Gallus gallus Queuine tRNA-ribosyltransferase catalytic subunit 1 (QTRT1)

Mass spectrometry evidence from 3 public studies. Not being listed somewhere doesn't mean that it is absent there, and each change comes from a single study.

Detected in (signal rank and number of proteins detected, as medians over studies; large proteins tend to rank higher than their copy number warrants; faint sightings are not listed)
* chondrogenic micromass culture	#2600 of 5900 (1 study)
* bursa of Fabricius (Gallus gallus with Reticuloendotheliosis virus)	#2800 of 5600 (1 study)
* midbrain	#3800 of 5800 (1 study)

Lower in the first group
* day 15 vs day 1 of chondrogenic culture — chondrogenic micromass cultures from chicken embryonic limb bud chondroprogenitor cells — 1.8× (n=3)